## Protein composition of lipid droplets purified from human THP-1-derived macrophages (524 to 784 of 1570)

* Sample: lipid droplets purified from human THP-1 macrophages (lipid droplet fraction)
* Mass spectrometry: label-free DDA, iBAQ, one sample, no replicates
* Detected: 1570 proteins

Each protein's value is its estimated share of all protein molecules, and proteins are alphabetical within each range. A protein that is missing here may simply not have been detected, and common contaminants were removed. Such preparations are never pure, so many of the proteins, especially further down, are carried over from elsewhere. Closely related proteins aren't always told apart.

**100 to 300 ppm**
* CD44 – CD44 antigen [known location: cell membrane and cell projection]
* CYSTM1 – Cysteine-rich and transmembrane domain-containing protein 1 [known location: membrane]
* EMC7 – Endoplasmic reticulum membrane protein complex subunit 7 [known location: endoplasmic reticulum]
* ERO1A – ERO1-like protein alpha [known location: endoplasmic reticulum and Golgi]
* OSBPL8 – Oxysterol-binding protein-related protein 8 [known location: endoplasmic reticulum and nucleus]
* PKMYT1 – Membrane-associated tyrosine- and threonine-specific cdc2-inhibitory kinase [known location: endoplasmic reticulum and Golgi]
* VAMP3 – Vesicle-associated membrane protein 3 [known location: early endosome membrane and recycling endosome membrane]

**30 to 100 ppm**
* ABCD3 – ATP-binding cassette sub-family D member 3 [known location: peroxisome]
* ACACA – Acetyl-CoA carboxylase 1 [known location: cytoplasm and cytosol]
* ACOT8 – Acyl-coenzyme A thioesterase 8 [known location: peroxisome]
* ACOX1 – Peroxisomal acyl-coenzyme A oxidase 1 [known location: peroxisome]
* ACP2 – Lysosomal acid phosphatase [known location: lysosome]
* ACSL5 – Long-chain-fatty-acid--CoA ligase 5 [known location: mitochondrion and endoplasmic reticulum]
* AGPAT2 – 1-acyl-sn-glycerol-3-phosphate acyltransferase beta [known location: endoplasmic reticulum]
* ALAD – Delta-aminolevulinic acid dehydratase [known location: cytoplasm and cytosol]
* ALG1 – Chitobiosyldiphosphodolichol beta-mannosyltransferase [known location: endoplasmic reticulum]
* AP2A2 – AP-2 complex subunit alpha-2 [known location: cell membrane and membrane]
* AP2M1 – AP-2 complex subunit mu [known location: cell membrane and membrane]
* AP2S1 – AP-2 complex subunit sigma [known location: cell membrane and membrane]
* APPL1 – DCC-interacting protein 13-alpha [known location: early endosome membrane and nucleus]
* ARHGAP45 – Rho GTPase-activating protein 45 [known location: cytoplasm and cell projection]
* ARHGEF1 – Rho guanine nucleotide exchange factor 1 [known location: cytoplasm and membrane]
* ARHGEF2 – Rho guanine nucleotide exchange factor 2 [known location: cytoplasm and cytoskeleton]
* ARL15 – ADP-ribosylation factor-like protein 15
* ASAH1 – Acid ceramidase [known location: lysosome and secreted]
* ASPH – Aspartyl/asparaginyl beta-hydroxylase [known location: endoplasmic reticulum and sarcoplasmic reticulum membrane]
* ATG2A – Autophagy-related protein 2 homolog A [known location: preautophagosomal structure membrane and lipid droplet]
* ATG3 – Ubiquitin-like-conjugating enzyme ATG3 [known location: cytoplasm]
* ATP1B3 – Sodium/potassium-transporting ATPase subunit beta-3 [known location: apical cell membrane and basolateral cell membrane]
* ATP6AP1 – V-type proton ATPase subunit S1 [known location: endoplasmic reticulum and cytoplasmic vesicle]
* ATP6AP2 – ATPase H+ transporting accessory protein 2
* ATP6V0A1 – V-type proton ATPase 116 kDa subunit a 1 [known location: cytoplasmic vesicle and clathrin-coated vesicle membrane]
* ATP6V0D1 – V-type proton ATPase subunit d 1 [known location: membrane and lysosome]
* ATP6V1C1 – V-type proton ATPase subunit C 1 [known location: cytoplasmic vesicle and secretory vesicle]
* ATP6V1H – V-type proton ATPase subunit H [known location: cytoplasmic vesicle and clathrin-coated vesicle membrane]
* ATXN10 – Ataxin-10 [known location: cytoplasm and perinuclear region]
* BAG6 – Large proline-rich protein BAG6 [known location: cytoplasm and cytosol]
* BASP1 – Brain acid soluble protein 1 [known location: cell membrane and cell projection]
* BCAP29 – B-cell receptor-associated protein 29 [known location: endoplasmic reticulum]
* BCL2A1 – Bcl-2-related protein A1 [known location: cytoplasm]
* BST2 – Bone marrow stromal antigen 2 [known location: Golgi and cell membrane]
* BTK – Tyrosine-protein kinase BTK [known location: cytoplasm and cell membrane]
* BUD31 – Protein BUD31 homolog [known location: nucleus]
* C5AR1 – C5a anaphylatoxin chemotactic receptor 1 [known location: cell membrane and cytoplasmic vesicle]
* C6orf120 – UPF0669 protein C6orf120 [known location: secreted]
* CCDC93 – Coiled-coil domain-containing protein 93 [known location: early endosome]
* CD14 – Monocyte differentiation antigen CD14 [known location: cell membrane and secreted]
* CD276 – CD276 antigen [known location: membrane]
* CD36 – Platelet glycoprotein 4 [known location: cell membrane and membrane raft]
* CD47 – Leukocyte surface antigen CD47 [known location: cell membrane]
* CD74 – HLA class II histocompatibility antigen gamma chain [known location: cell membrane and endoplasmic reticulum]
* CDCA2 – Cell division cycle-associated protein 2 [known location: nucleus]
* CDIPT – CDP-diacylglycerol--inositol 3-phosphatidyltransferase [known location: endoplasmic reticulum and cell membrane]
* CEPT1 – Choline/ethanolaminephosphotransferase 1 [known location: endoplasmic reticulum and nucleus]
* CHCHD3 – MICOS complex subunit MIC19 [known location: mitochondrion and cytoplasm]
* CLCC1 – Chloride channel CLIC-like protein 1 [known location: endoplasmic reticulum]
* CLPTM1 – Putative lipid scramblase CLPTM1 [known location: membrane]
* CMTM3 – CKLF-like MARVEL transmembrane domain-containing protein 3 [known location: membrane]
* CNP – 2',3'-cyclic-nucleotide 3'-phosphodiesterase [known location: membrane and melanosome]
* COPZ1 – Coatomer subunit zeta-1 [known location: cytoplasm and Golgi]
* COQ8A – Atypical kinase COQ8A, mitochondrial [known location: mitochondrion]
* CPT1A – Carnitine O-palmitoyltransferase 1, liver isoform [known location: mitochondrion]
* CRTAP – Cartilage-associated protein [known location: secreted and extracellular space]
* CTSS – Cathepsin S [known location: lysosome and secreted]
* CTSZ – Cathepsin Z [known location: lysosome]
* CYP2S1 – Cytochrome P450 2S1 [known location: endoplasmic reticulum and microsome membrane]
* CYP51A1 – Lanosterol 14-alpha demethylase [known location: endoplasmic reticulum and microsome membrane]
* DAD1 – Dolichyl-diphosphooligosaccharide--protein glycosyltransferase subunit DAD1 [known location: endoplasmic reticulum]
* DCUN1D1 – DCN1-like protein 1 [known location: nucleus and cytoplasm]
* DDX39A – ATP-dependent RNA helicase DDX39A [known location: nucleus and cytoplasm]
* DENND4C – DENN domain-containing protein 4C [known location: cytoplasmic vesicle membrane and cell membrane]
* DHRS4 – Dehydrogenase/reductase SDR family member 4 [known location: peroxisome and nucleus]
* DIPK1C – Divergent protein kinase domain 1C [known location: endoplasmic reticulum]
* DNAJA1 – DnaJ homolog subfamily A member 1 [known location: membrane and cytoplasm]
* DNAJA2 – DnaJ homolog subfamily A member 2 [known location: membrane]
* DNAJC1 – DnaJ homolog subfamily C member 1 [known location: endoplasmic reticulum and nucleus]
* DOCK2 – Dedicator of cytokinesis protein 2 [known location: endomembrane system and cytoplasm]
* DOCK8 – Dedicator of cytokinesis protein 8 [known location: cytoplasm and cell membrane]
* DOP1B – Protein DOP1B [known location: early endosome membrane and Golgi]
* DPY30 – Protein dpy-30 homolog [known location: nucleus and Golgi]
* DYNC1H1 – Cytoplasmic dynein 1 heavy chain 1 [known location: cytoplasm and cytoskeleton]
* ECM1 – Extracellular matrix protein 1 [known location: secreted and extracellular space]
* EDC4 – Enhancer of mRNA-decapping protein 4 [known location: cytoplasm and p-body]
* EHD1 – EH domain-containing protein 1 [known location: recycling endosome membrane and early endosome membrane]
* EHD4 – EH domain-containing protein 4 [known location: early endosome membrane and recycling endosome membrane]
* ELMO2 – Engulfment and cell motility protein 2 [known location: cytoplasm and cytosol]
* ELOVL5/KLHL33 – Very long chain fatty acid elongase 5 [known location: endoplasmic reticulum and cell projection]
* ERG28 – Ergosterol biosynthetic protein 28 homolog [known location: endoplasmic reticulum]
* ERGIC3 – Endoplasmic reticulum-Golgi intermediate compartment protein 3 [known location: endoplasmic reticulum and Golgi]
* ERLIN1 – Erlin-1 [known location: endoplasmic reticulum]
* EXOSC5 – Exosome complex component RRP46 [known location: nucleus and nucleolus]
* FADS2 – Acyl-CoA 6-desaturase [known location: endoplasmic reticulum]
* FASTKD5 – FAST kinase domain-containing protein 5, mitochondrial [known location: mitochondrion]
* FMNL1 – Formin-like protein 1 [known location: cytoplasm and cell membrane]
* FTH1 – Ferritin heavy chain [known location: cytoplasm and lysosome]
* FUNDC2 – FUN14 domain-containing protein 2 [known location: mitochondrion and nucleus]
* GBA1 – Lysosomal acid glucosylceramidase [known location: lysosome]
* GCLM – Glutamate--cysteine ligase regulatory subunit
* GGT1/GGT3P/GGT2P – Glutathione hydrolase 1 proenzyme [known location: cell membrane]
* GHDC – GH3 domain-containing protein [known location: endoplasmic reticulum and nucleus]
* GM2A – Ganglioside GM2 activator [known location: lysosome]
* GMDS – GDP-mannose 4,6 dehydratase
* GNA13 – Guanine nucleotide-binding protein subunit alpha-13 [known location: cell membrane and melanosome]
* GORASP2 – Golgi reassembly-stacking protein 2 [known location: Golgi and endoplasmic reticulum]
* GPAA1 – GPI-anchor transamidase component GPAA1 [known location: endoplasmic reticulum]
* GPC4 – Glypican-4 [known location: cell membrane and secreted]
* GPNMB – Transmembrane glycoprotein NMB [known location: cell membrane and melanosome membrane]
* GRHPR – Glyoxylate reductase/hydroxypyruvate reductase
* H6PD – GDH/6PGL endoplasmic bifunctional protein [known location: endoplasmic reticulum]
* HACD3 – Very-long-chain (3R)-3-hydroxyacyl-CoA dehydratase 3 [known location: endoplasmic reticulum]
* HEXA – Beta-hexosaminidase subunit alpha [known location: lysosome]
* HILPDA – Hypoxia-inducible lipid droplet-associated protein [known location: lipid droplet and secreted]
* HIP1 – Huntingtin-interacting protein 1 [known location: cytoplasm and nucleus]
* HLA-C – HLA class I histocompatibility antigen, C alpha chain [known location: cell membrane and endoplasmic reticulum]
* HMGCL – Hydroxymethylglutaryl-CoA lyase, mitochondrial [known location: mitochondrion and peroxisome]
* IGF2R – Cation-independent mannose-6-phosphate receptor [known location: Golgi and endosome membrane]
* IKBIP – Inhibitor of nuclear factor kappa-B kinase-interacting protein [known location: endoplasmic reticulum]
* ILVBL – 2-hydroxyacyl-CoA lyase 2 [known location: endoplasmic reticulum]
* IMMT – MICOS complex subunit MIC60 [known location: mitochondrion]
* INF2 – Inverted formin-2 [known location: cytoplasm and perinuclear region]
* IPO9 – Importin-9 [known location: cytoplasm and nucleus]
* ISOC1 – Isochorismatase domain-containing protein 1
* IST1 – IST1 homolog [known location: cytoplasmic vesicle and cytoplasm]
* ITGA5 – Integrin alpha-5 [known location: cell membrane and cell junction]
* ITGAL – Integrin alpha-L [known location: cell membrane]
* ITGAM – Integrin alpha-M [known location: cell membrane and membrane raft]
* ITGAX – Integrin alpha-X [known location: membrane]
* ITGB7 – Integrin beta-7 [known location: cell membrane]
* KDSR – 3-ketodihydrosphingosine reductase [known location: endoplasmic reticulum]
* LAMTOR2 – Ragulator complex protein LAMTOR2 [known location: late endosome membrane and lysosome]
* LEMD2 – LEM domain-containing protein 2 [known location: nucleus and cytoplasm]
* LMF2 – Lipase maturation factor 2 [known location: endoplasmic reticulum]
* LTC4S – Leukotriene C4 synthase [known location: nucleus and endoplasmic reticulum]
* LYZ – Lysozyme C [known location: secreted]
* M6PR – Cation-dependent mannose-6-phosphate receptor [known location: lysosome]
* MAP2K1 – Dual specificity mitogen-activated protein kinase kinase 1 [known location: cytoplasm and cytoskeleton]
* MARCKS – Myristoylated alanine-rich C-kinase substrate [known location: cell membrane and cytoplasm]
* MCL1 – Induced myeloid leukemia cell differentiation protein Mcl-1 [known location: membrane and cytoplasm]
* MED4 – Mediator of RNA polymerase II transcription subunit 4 [known location: nucleus]
* METAP1 – Methionine aminopeptidase 1 [known location: cytoplasm]
* MFSD10 – Major facilitator superfamily domain-containing protein 10 [known location: nucleus and cell membrane]
* MLX – Max-like protein X [known location: cytoplasm and nucleus]
* MOB3A – MOB kinase activator 3A
* MRPL47 – Large ribosomal subunit protein uL29m [known location: mitochondrion]
* MRPS9 – Small ribosomal subunit protein uS9m [known location: mitochondrion]
* MSMO1 – Methylsterol monooxygenase 1 [known location: endoplasmic reticulum]
* MTSS1 – Protein MTSS 1 [known location: cytoplasm and cytoskeleton]
* NAXE – NAD(P)H-hydrate epimerase [known location: mitochondrion and secreted]
* NCBP2AS2 – Protein NCBP2AS2
* NDUFB10 – NADH dehydrogenase [ubiquinone] 1 beta subcomplex subunit 10 [known location: mitochondrion]
* NECAP2 – Adaptin ear-binding coat-associated protein 2 [known location: cytoplasmic vesicle and clathrin-coated vesicle membrane]
* NFS1 – Cysteine desulfurase [known location: mitochondrion and cytoplasm]
* NIBAN2 – Protein Niban 2 [known location: cytoplasm and cytosol]
* OAS2 – 2'-5'-oligoadenylate synthase 2 [known location: cytoplasm and perinuclear region]
* OS9 – Protein OS-9 [known location: endoplasmic reticulum]
* P2RX4 – P2X purinoceptor 4 [known location: cell membrane and lysosome]
* P4HA1 – Prolyl 4-hydroxylase subunit alpha-1 [known location: endoplasmic reticulum]
* PBXIP1 – Pre-B-cell leukemia transcription factor-interacting protein 1 [known location: cytoplasm and cytoskeleton]
* PCM1 – Pericentriolar material 1 protein [known location: cytoplasm and cytoskeleton]
* PDCD10 – Programmed cell death protein 10 [known location: cytoplasm and Golgi]
* PEX14 – Peroxisomal membrane protein PEX14 [known location: peroxisome]
* PI4K2A – Phosphatidylinositol 4-kinase type 2-alpha [known location: Golgi and membrane raft]
* PICALM – Phosphatidylinositol-binding clathrin assembly protein [known location: cell membrane and membrane]
* PIGK – GPI-anchor transamidase [known location: endoplasmic reticulum]
* PIGS – GPI-anchor transamidase component PIGS [known location: endoplasmic reticulum]
* PITPNB – Phosphatidylinositol transfer protein beta isoform [known location: Golgi and endoplasmic reticulum]
* PLD3 – 5'-3' exonuclease PLD3 [known location: endoplasmic reticulum and lysosome]
* PLOD1 – Procollagen-lysine,2-oxoglutarate 5-dioxygenase 1 [known location: rough endoplasmic reticulum membrane]
* PLOD3 – Multifunctional procollagen lysine hydroxylase and glycosyltransferase LH3 [known location: rough endoplasmic reticulum and endoplasmic reticulum]
* PLP2 – Proteolipid protein 2 [known location: membrane]
* PNPLA6 – Patatin-like phospholipase domain-containing protein 6 [known location: endoplasmic reticulum]
* PPP3CA – Protein phosphatase 3 catalytic subunit alpha [known location: cytoplasm and cell membrane]
* PRKCD – Protein kinase C delta type [known location: cytoplasm and perinuclear region]
* PRR11 – Proline-rich protein 11 [known location: cytoplasm and nucleus]
* PSAP – Prosaposin [known location: lysosome and secreted]
* PTPRC – Receptor-type tyrosine-protein phosphatase C [known location: cell membrane and membrane raft]
* PTRH2 – Peptidyl-tRNA hydrolase 2, mitochondrial [known location: mitochondrion]
* RAB22A – Ras-related protein Rab-22A [known location: endosome membrane and cell membrane]
* RAB23 – Ras-related protein Rab-23 [known location: cell membrane and cytoplasm]
* RAB33B – Ras-related protein Rab-33B [known location: Golgi and preautophagosomal structure membrane]
* RABL3 – Rab-like protein 3
* RASA4/RASA4B – Ras GTPase-activating protein 4 [known location: cytoplasm and cytosol]
* RETREG3 – Reticulophagy regulator 3 [known location: endoplasmic reticulum]
* RMND1 – Required for meiotic nuclear division protein 1 homolog [known location: mitochondrion]
* RNASET2 – Ribonuclease T2 [known location: secreted and lysosome]
* RNF170 – E3 ubiquitin-protein ligase RNF170 [known location: endoplasmic reticulum]
* RP2 – Protein XRP2 [known location: cell membrane and cell projection]
* RPL36A – Large ribosomal subunit protein eL42 [known location: cytoplasm]
* RPS4Y1 – Small ribosomal subunit protein eS4, Y isoform 1
* RRBP1 – Ribosome-binding protein 1 [known location: endoplasmic reticulum]
* RSU1 – Ras suppressor protein 1
* RTN2 – Reticulon-2 [known location: endoplasmic reticulum and sarcoplasmic reticulum membrane]
* S100A8 – Protein S100-A8 [known location: secreted and cytoplasm]
* S100A9 – Protein S100-A9 [known location: secreted and cytoplasm]
* SC5D – Lathosterol oxidase [known location: endoplasmic reticulum]
* SCAMP1 – Secretory carrier-associated membrane protein 1 [known location: Golgi and recycling endosome membrane]
* SCFD1 – Sec1 family domain-containing protein 1 [known location: cytoplasm and endoplasmic reticulum]
* SCFD2 – Sec1 family domain-containing protein 2
* SDC2 – Syndecan-2 [known location: membrane]
* SDF2 – Stromal cell-derived factor 2 [known location: secreted]
* SDF2L1 – Stromal cell-derived factor 2-like protein 1 [known location: endoplasmic reticulum]
* SF3B6 – Splicing factor 3B subunit 6 [known location: nucleus]
* SGPL1 – Sphingosine-1-phosphate lyase 1 [known location: endoplasmic reticulum]
* SIGMAR1 – Sigma non-opioid intracellular receptor 1 [known location: nucleus and cytoplasmic vesicle]
* SIL1 – Nucleotide exchange factor SIL1 [known location: endoplasmic reticulum]
* SLAMF8 – SLAM family member 8 [known location: membrane]
* SLC12A9 – Solute carrier family 12 member 9 [known location: cell membrane and lysosome]
* SLC16A1 – Monocarboxylate transporter 1 [known location: cell membrane and basolateral cell membrane]
* SLC16A3 – Monocarboxylate transporter 4 [known location: cell membrane and basolateral cell membrane]
* SLC27A4 – Long-chain fatty acid transport protein 4 [known location: endoplasmic reticulum]
* SLC37A2 – Glucose-6-phosphate exchanger SLC37A2 [known location: endoplasmic reticulum]
* SLC39A11 – Zinc transporter ZIP11 [known location: cell membrane and nucleus]
* SLC39A7 – Zinc transporter SLC39A7 [known location: endoplasmic reticulum and Golgi]
* SNAP23 – Synaptosomal-associated protein 23 [known location: cell membrane and synapse]
* SNX2 – Sorting nexin-2 [known location: early endosome membrane and cell projection]
* SPN – Leukosialin [known location: membrane and cell projection]
* SPP1 – Osteopontin [known location: secreted]
* SPTLC1 – Serine palmitoyltransferase 1 [known location: endoplasmic reticulum]
* STBD1 – Starch-binding domain-containing protein 1 [known location: preautophagosomal structure membrane and endoplasmic reticulum]
* STK10 – Serine/threonine-protein kinase 10 [known location: cell membrane]
* STT3B – Dolichyl-diphosphooligosaccharide--protein glycosyltransferase subunit STT3B [known location: endoplasmic reticulum]
* STX4 – Syntaxin-4 [known location: cell membrane and cell projection]
* STX7 – Syntaxin-7 [known location: early endosome membrane]
* STXBP3 – Syntaxin-binding protein 3 [known location: cytoplasm and cytosol]
* TAB2 – TGF-beta-activated kinase 1 and MAP3K7-binding protein 2 [known location: membrane and endosome membrane]
* TACC1 – Transforming acidic coiled-coil-containing protein 1 [known location: cytoplasm and nucleus]
* TBC1D9B – TBC1 domain family member 9B [known location: membrane]
* TBXAS1 – Thromboxane-A synthase [known location: endoplasmic reticulum]
* TCIRG1 – V-type proton ATPase 116 kDa subunit a 3 [known location: membrane]
* THBS1 – Thrombospondin-1 [known location: secreted and cell surface]
* TIMM44 – Mitochondrial import inner membrane translocase subunit TIM44 [known location: mitochondrion]
* TIMP1 – Metalloproteinase inhibitor 1 [known location: secreted]
* TIPRL – TIP41-like protein [known location: cytoplasm]
* TMBIM6 – Bax inhibitor 1
* TMED4 – Transmembrane emp24 domain-containing protein 4 [known location: endoplasmic reticulum]
* TMEM30A – Cell cycle control protein 50A [known location: membrane and cell membrane]
* TMEM35B – Transmembrane protein 35B [known location: membrane]
* TMEM53 – Transmembrane protein 53 [known location: nucleus]
* TMPPE – Transmembrane protein with metallophosphoesterase domain [known location: membrane]
* TNFAIP2 – Tumor necrosis factor alpha-induced protein 2
* TNPO1 – Transportin-1 [known location: cytoplasm and nucleus]
* TOMM20 – Mitochondrial import receptor subunit TOM20 homolog [known location: mitochondrion]
* TOR1AIP1 – Torsin-1A-interacting protein 1 [known location: nucleus]
* TOR1AIP2 – Torsin-1A-interacting protein 2 [known location: endoplasmic reticulum and nucleus]
* TOR4A – Torsin-4A [known location: membrane]
* TRAF1 – TNF receptor-associated factor 1
* TRIM4 – E3 ubiquitin-protein ligase TRIM4 [known location: cytoplasm]
* TSG101 – Tumor susceptibility gene 101 protein [known location: cytoplasm and early endosome membrane]
* TUBA4A – Tubulin alpha-4A chain [known location: cytoplasm and cytoskeleton]
* TUBB2A/TUBB2B – Tubulin beta-2A chain [known location: cytoplasm and cytoskeleton]
* UBE2J1 – Ubiquitin-conjugating enzyme E2 J1 [known location: endoplasmic reticulum]
* UBE2M – NEDD8-conjugating enzyme Ubc12
* UBL4A – Ubiquitin-like protein 4A [known location: cytoplasm and cytosol]
* UQCRH/UQCRHL – Cytochrome b-c1 complex subunit 6, mitochondrial [known location: mitochondrion]
* USE1 – Vesicle transport protein USE1 [known location: endoplasmic reticulum]
* USO1 – General vesicular transport factor p115 [known location: cytoplasm and cytosol]
* VAMP7 – Vesicle-associated membrane protein 7 [known location: cytoplasmic vesicle and secretory vesicle membrane]
* VKORC1L1 – Vitamin K epoxide reductase complex subunit 1-like protein 1 [known location: endoplasmic reticulum]
* WDR45 – WD repeat domain phosphoinositide-interacting protein 4 [known location: preautophagosomal structure and cytoplasm]
* YIF1A – Protein YIF1A [known location: endoplasmic reticulum and Golgi]
* YIF1B – Protein YIF1B [known location: endoplasmic reticulum and Golgi]